Rattus norvegicus Pi4k2a – Phosphatidylinositol 4-kinase type 2-alpha [Q99M64]

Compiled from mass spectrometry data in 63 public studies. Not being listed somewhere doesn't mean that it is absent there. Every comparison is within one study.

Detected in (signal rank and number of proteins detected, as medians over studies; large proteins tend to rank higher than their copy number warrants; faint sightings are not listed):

* INS-1E cells	#360 of 10000 (1 study)
* biotube graft	#390 of 1600 (1 study)
* Sertoli cells	#780 of 4400 (1 study)
* NR8383 macrophages	#660 of 1300 (1 study)
* NR8383 cells	#1400 of 3700 (2 studies, 850 to 1900)
* spermatocytes	#1600 of 4300 (1 study)
* left ventricle	#1800 of 5400 (1 study)
* lateral septum	#1600 of 3800 (1 study)
* spinal cord	#1900 of 5500 (4 studies, 1400 to 2400)
* heart	#1900 of 4400 (7 studies, 1200 to 3000)
* cultured neuronal cells	#2300 of 6300 (1 study)
* right atrium	#2200 of 5700 (1 study)
* nucleus accumbens	#2200 of 5900 (2 studies, 1400 to 3000)
* left atrium	#2200 of 5600 (1 study)
* right ventricle	#2200 of 5300 (1 study)
* INS-1 832/13 cells	#1700 of 3200 (1 study)
* cardiomyocytes	#2300 of 5500 (1 study)
* heart left ventricle	#1800 of 3400 (3 studies, 1400 to 1900)
* neurointermediate lobe of pituitary	#2700 of 7400 (2 studies, 2200 to 3200)
* cardiomyocyte-neuron co-culture	#1600 of 2500 (1 study)
* heart primordium	#2800 of 7200 (1 study)
* brain	#1800 of 2800 (3 studies, 1500 to 3000)
* bone marrow mesenchymal stromal cells	#2900 of 7300 (1 study)
* lung	#3000 of 7600 (2 studies, 2500 to 3500)
* primitive heart tube	#2900 of 7100 (1 study)
* INS-1 cells	#2500 of 5000 (1 study)
* frontal cortex	#2700 of 5800 (2 studies, 2400 to 3000)
* hippocampus	#2700 of 5600 (5 studies, 2300 to 3100)
* kidney tubules	#2800 of 5900 (1 study)
* spermatids	#2400 of 4200 (1 study)
* kidney	#3300 of 7300 (3 studies, 2600 to 3500)
* medial amygdala	#2600 of 4500 (1 study)
* liver	#2900 of 5600 (2 studies, 2400 to 3500)
* glomerulus	#3100 of 6200 (1 study)
* astrocytes	#2400 of 3700 (1 study)
* R28 cells	#2600 of 4200 (1 study)
* testis	#2600 of 4200 (2 studies, 1900 to 3300)
* cerebellar white matter	#2800 of 4900 (1 study)
* PC12 cells	#2400 of 3600 (1 study)
* prostate	#2700 of 3900 (1 study)
* cerebral cortex	#2700 of 3900 (1 study)
* atrial cardiomyocytes	#3000 of 4400 (1 study)
* cortical neurons	#3100 of 4700 (1 study)
* submandibular gland	#3200 of 4700 (1 study)
* cerebellum molecular layer	#3500 of 5100 (1 study)

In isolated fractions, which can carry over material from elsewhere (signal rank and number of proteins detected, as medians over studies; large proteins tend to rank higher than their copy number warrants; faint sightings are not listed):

* INS-1E cells, membranes	#130 of 9300 (1 study)
* INS-1E cells, nucleus	#700 of 9300 (1 study)
* brain, synaptic vesicles	#430 of 3200 (1 study)
* L6 myoblasts, membranes	#740 of 6200 (1 study)
* liver, microsomes	#700 of 5400 (1 study)
* INS-1E cells, cytoplasm	#1600 of 6800 (1 study)
* frontal cortex, synaptosomes	#1800 of 6700 (1 study)

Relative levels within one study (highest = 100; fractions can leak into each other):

* fractions of INS-1E cells: membranes 100, whole 36, nucleus 25, cytoplasm 8

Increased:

* angiotumoroid (tumor cells plus microvascular fragments) vs tumor cell spheroid [angiotumoroids of primary rat breast tumor cells co-cultured with adipose-derived microvascular fragments in low-attachment culture vs spheroids of primary rat breast tumor cells grown in low-attachment culture]: 1.8x (n=4)
* pregnancy (day 18 of gestation) vs non-pregnant [liver of adult female Wistar rats]: 1.7x (n=7)

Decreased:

* 7-day myotubes vs undifferentiated myoblasts [membrane-enriched fraction of rat L6 myoblast cell line differentiated into myotubes]: 1.4x (n=3)

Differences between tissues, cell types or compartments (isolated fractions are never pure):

* synaptic vesicle fraction vs synaptosome fraction [Rattus norvegicus brain]: 6.9x higher (n=3)
* cytoplasm vs total lysate [Rattus norvegicus INS-1E cells]: 6.4x lower (n=3)
* membrane fraction vs total lysate [Rattus norvegicus INS-1E cells]: 2.2x higher (n=3)

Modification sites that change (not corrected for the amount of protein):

* S461 phosphorylation (Q99M64): hyperosmotic stress vs untreated [differentiated rat L6 myotubes]: 1.5x higher (n=3)
* S467 phosphorylation (Q99M64): hyperosmotic stress vs untreated [differentiated rat L6 myotubes]: 3.6x higher (n=3)